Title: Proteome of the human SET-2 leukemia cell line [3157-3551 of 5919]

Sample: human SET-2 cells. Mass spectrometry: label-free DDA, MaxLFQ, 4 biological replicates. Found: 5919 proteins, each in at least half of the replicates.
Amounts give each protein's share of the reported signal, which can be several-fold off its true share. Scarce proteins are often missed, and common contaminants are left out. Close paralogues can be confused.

WDR48: 28 ppm; NDUFA12: 28 ppm; PTER: 28 ppm; NENF: 28 ppm; KIAA1143: 28 ppm; NLRC3: 28 ppm; NUMB: 28 ppm; TNIK: 28 ppm; TRMT2A: 28 ppm; UBXN4: 28 ppm; ATP6V1F: 28 ppm; TMEM41A: 28 ppm; PAXX: 28 ppm; SAP130: 28 ppm; BAG3: 28 ppm; MTCL2: 28 ppm.
BCL2L1: 28 ppm; EMC8: 28 ppm; MAPK3: 28 ppm; KIN: 28 ppm; RRP7A: 28 ppm; HIBADH: 28 ppm; MFN2: 28 ppm; DAXX: 28 ppm; HEATR5B: 28 ppm; CHCHD4: 28 ppm; ANAPC1: 28 ppm; TMEM97: 28 ppm; CCDC91: 27 ppm; POLD2: 27 ppm; RAP1GAP2: 27 ppm; MRPS18B: 27 ppm.
CRLF3: 27 ppm; SLBP: 27 ppm; DERL1: 27 ppm; PMM2: 27 ppm; SMARCAD1: 27 ppm; AKAP1: 27 ppm; COX20: 27 ppm; ELP3: 27 ppm; NDUFB5: 27 ppm; FNTB: 27 ppm; EMSY: 27 ppm; SKIC3: 27 ppm; DMXL2: 27 ppm; ARF5: 27 ppm; SPAST: 27 ppm; DUS3L: 27 ppm.
RPTOR: 27 ppm; NLE1: 27 ppm; C11orf68: 27 ppm; SATB1: 27 ppm; FCER1G: 27 ppm; SELENOH: 27 ppm; AURKB: 27 ppm; BMI1: 27 ppm; DOCK7: 27 ppm; DCTN4: 27 ppm; ZGPAT: 27 ppm; GEMIN2: 27 ppm; FTL: 27 ppm; KDM2A: 27 ppm; EVL: 27 ppm; OGFOD1: 27 ppm.
SLC25A19: 27 ppm; UBAP2: 27 ppm; MRPS15: 27 ppm; MRPL30: 27 ppm; CTPS2: 27 ppm; JAGN1: 27 ppm; VPS18: 27 ppm; LRRC41: 27 ppm; MRPL48: 27 ppm; RAF1: 27 ppm; ZNF148: 27 ppm; SOS1: 27 ppm; ARFGEF2: 27 ppm; AP3S1: 27 ppm; BCAP29: 27 ppm; MRPS24: 27 ppm.
ANO6: 26 ppm; ATP6AP2: 26 ppm; GDE1: 26 ppm; TXNL4A: 26 ppm; PPFIA3: 26 ppm; TMEM30A: 26 ppm; NDUFS5: 26 ppm; CMSS1: 26 ppm; ETFDH: 26 ppm; PDZD8: 26 ppm; UBE2G1: 26 ppm; BABAM1: 26 ppm; RBM34: 26 ppm; METTL1: 26 ppm; CD2BP2: 26 ppm; SLC25A15: 26 ppm.
COMMD4: 26 ppm; HACL1: 26 ppm; RABEP2: 26 ppm; KHDC4: 26 ppm; USP8: 26 ppm; HEBP2: 26 ppm; PPFIA1: 26 ppm; GBA1: 26 ppm; ADD3: 26 ppm; SCAF1: 26 ppm; CNOT11: 26 ppm; PIGK: 26 ppm; GNPDA1: 26 ppm; MRPS28: 26 ppm; GMPPA: 26 ppm; GPATCH8: 26 ppm.
MED12: 26 ppm; SEC24A: 26 ppm; HLA-DPB1: 26 ppm; MRPS35: 26 ppm; ARRB2: 26 ppm; SLC33A1: 26 ppm; GNAQ: 26 ppm; C8orf33: 26 ppm; DNAJC10: 26 ppm; KMT2D: 25 ppm; UTP25: 25 ppm; CLPP: 25 ppm; ANO10: 25 ppm; DMAC1: 25 ppm; HMGN4: 25 ppm; USP25: 25 ppm.
LTV1: 25 ppm; DNAJC5: 25 ppm; PRIM1: 25 ppm; NTMT1: 25 ppm; SMIM12: 25 ppm; MICU1: 25 ppm; NFKBIB: 25 ppm; RP2: 25 ppm; MRPL55: 25 ppm; NDUFB4: 25 ppm; SFXN3: 25 ppm; NHERF2: 25 ppm; JMJD6: 25 ppm; SHC1: 25 ppm; BUB1B: 25 ppm; TBL2: 25 ppm.
TASOR: 25 ppm; ARL6IP4: 25 ppm; TTK: 25 ppm; MRPL42: 25 ppm; SPC25: 25 ppm; VPS13A: 25 ppm; BUD31: 25 ppm; TGFB1: 25 ppm; EEF2K: 25 ppm; CDK4: 25 ppm; SMIM1: 25 ppm; BECN1: 25 ppm; PRPSAP1: 25 ppm; ANKRD28: 25 ppm; THOC7: 25 ppm; COX17: 25 ppm.
NCK1: 25 ppm; CDK13: 25 ppm; NDC1: 25 ppm; POLE3: 25 ppm; STAT5B: 25 ppm; MPHOSPH8: 25 ppm; MT-CO1: 25 ppm; SLC19A1: 25 ppm; IL16: 25 ppm; PAK4: 25 ppm; MARS2: 25 ppm; SLX9: 25 ppm; TRIM21: 25 ppm; CAMK1D: 24 ppm; UQCRH: 24 ppm; SNX9: 24 ppm.
METTL16: 24 ppm; TNFAIP8L2: 24 ppm; FUCA1: 24 ppm; FCGRT: 24 ppm; ALDH7A1: 24 ppm; TFCP2: 24 ppm; CLU: 24 ppm; AP3M1: 24 ppm; PPIL2: 24 ppm; EHMT2: 24 ppm; PDLIM7: 24 ppm; ZCCHC8: 24 ppm; ZNF787: 24 ppm; GBP4: 24 ppm; MLKL: 24 ppm; CXorf38: 24 ppm.
KIFBP: 24 ppm; ACSL5: 24 ppm; ZNF609: 24 ppm; NVL: 24 ppm; ACSS2: 24 ppm; STAG1: 24 ppm; PROSER2: 24 ppm; FASTKD5: 24 ppm; POLR2G: 24 ppm; NCOR2: 24 ppm; S100A16: 24 ppm; RAB5A: 24 ppm; UBQLN2: 24 ppm; IRF3: 24 ppm; PTGR3: 24 ppm; CHLSN: 24 ppm.
UGDH: 24 ppm; IRGQ: 24 ppm; NT5DC2: 24 ppm; TMED3: 24 ppm; MAP2K4: 24 ppm; POGLUT1: 24 ppm; PTRH2: 24 ppm; RING1: 24 ppm; UBE2Q1: 24 ppm; ACADS: 24 ppm; ORC3: 24 ppm; PPP2R5C: 24 ppm; ABCB6: 24 ppm; KPNA6: 24 ppm; HOOK3: 24 ppm; INTS6: 24 ppm.
COX15: 24 ppm; RBPMS2: 24 ppm; APIP: 24 ppm; SCFD2: 24 ppm; LIMD1: 24 ppm; SMC5: 24 ppm; SNIP1: 24 ppm; PJA2: 24 ppm; COMMD8: 24 ppm; RRP8: 24 ppm; DDX51: 24 ppm; SEC61G: 24 ppm; BPNT2: 24 ppm; INCENP: 24 ppm; MTR: 24 ppm; NOL7: 23 ppm.
PIAS1: 23 ppm; OBI1: 23 ppm; WBP2: 23 ppm; PAPSS2: 23 ppm; EMC7: 23 ppm; RIPK1: 23 ppm; CRBN: 23 ppm; C8orf82: 23 ppm; POLA2: 23 ppm; EMP3: 23 ppm; RIOK1: 23 ppm; PTDSS1: 23 ppm; GNG2: 23 ppm; UBE2A: 23 ppm; DCTN6: 23 ppm; RASA3: 23 ppm.
PRCC: 23 ppm; NT5C: 23 ppm; RAB4A: 23 ppm; MRPL20: 23 ppm; TUBA1C: 23 ppm; SLAIN2: 23 ppm; GNL3L: 23 ppm; TTC9C: 23 ppm; GOLGA4: 23 ppm; POLR2J/POLR2J2/POLR2J3: 23 ppm; RAB27B: 23 ppm; GINS2: 23 ppm; MAZ: 23 ppm; RACGAP1: 23 ppm; SHKBP1: 23 ppm; DCP1A: 23 ppm.
RMDN1: 23 ppm; AP1S2: 23 ppm; SUPT4H1: 23 ppm; USP19: 23 ppm; FDX1: 23 ppm; HSDL2: 23 ppm; DDAH1: 23 ppm; SNUPN: 23 ppm; OXR1: 23 ppm; SYNJ2BP: 23 ppm; SLC16A3: 23 ppm; HDDC2: 23 ppm; DENND4A: 23 ppm; GLRX5: 23 ppm; TNFAIP8: 23 ppm; TRIM24: 23 ppm.
PCYOX1: 23 ppm; ACYP1: 23 ppm; VPS36: 23 ppm; MSTO1: 23 ppm; MRPL2: 23 ppm; CDC123: 23 ppm; SCARB2: 23 ppm; RPS6KA4: 23 ppm; STK38: 23 ppm; COMMD1: 23 ppm; SUN1: 23 ppm; SLC29A1: 23 ppm; ATM: 22 ppm; APOBEC3C: 22 ppm; PPFIBP1: 22 ppm; MED16: 22 ppm.
STRIP1: 22 ppm; INTS9: 22 ppm; SHMT1: 22 ppm; PLCG1: 22 ppm; SKIC2: 22 ppm; NDUFA2: 22 ppm; ATOX1: 22 ppm; VAMP3: 22 ppm; NOL8: 22 ppm; TUBA1A: 22 ppm; SUGP1: 22 ppm; ARL3: 22 ppm; RMND5A: 22 ppm; POLR3B: 22 ppm; ANLN: 22 ppm; DPH5: 22 ppm.
POLR1D: 22 ppm; NCBP3: 22 ppm; GOLPH3L: 22 ppm; TLK2: 22 ppm; NOL9: 22 ppm; DDX49: 22 ppm; SMARCD1: 22 ppm; CD74: 22 ppm; WDR4: 22 ppm; GPN1: 22 ppm; TBC1D13: 22 ppm; FMR1: 22 ppm; SQSTM1: 22 ppm; JAK2: 22 ppm; USP22: 22 ppm; PTP4A2: 22 ppm.
IL18: 22 ppm; NFU1: 22 ppm; CASP6: 22 ppm; AAGAB: 22 ppm; TMEM165: 22 ppm; POLD3: 22 ppm; TRIT1: 22 ppm; SP1: 22 ppm; SPR: 22 ppm; UBLCP1: 22 ppm; VPS50: 22 ppm; ZC3HAV1L: 22 ppm; YRDC: 22 ppm; CAMK2G: 22 ppm; NLRP2: 22 ppm; TIMELESS: 22 ppm.
PBXIP1: 22 ppm; ALDH3A2: 22 ppm; TIMM23/TIMM23B: 22 ppm; VMA21: 22 ppm; FOXJ3: 22 ppm; MRM3: 22 ppm; CNOT7: 22 ppm; RDH14: 22 ppm; GM2A: 22 ppm; GADD45GIP1: 22 ppm; SDHAF2: 22 ppm; PAXBP1: 22 ppm; MAOB: 22 ppm; SYNRG: 22 ppm; AGAP2: 22 ppm; SH3KBP1: 21 ppm.
ACAA1: 21 ppm; BCS1L: 21 ppm; MTM1: 21 ppm; HERC1: 21 ppm; LNPK: 21 ppm; MARK3: 21 ppm; NME4: 21 ppm; SAMD9: 21 ppm; GPAA1: 21 ppm; SIRT2: 21 ppm; GALE: 21 ppm; HPDL: 21 ppm; PLIN2: 21 ppm; RUSF1: 21 ppm; COA4: 21 ppm; BRAP: 21 ppm.
PI4K2A: 21 ppm; TOR1A: 21 ppm; MED4: 21 ppm; CASP10: 21 ppm; TOR3A: 21 ppm; RIOX1: 21 ppm; PEX11B: 21 ppm; MAEA: 21 ppm; ANKMY2: 21 ppm; DEGS1: 21 ppm; CERT1: 21 ppm.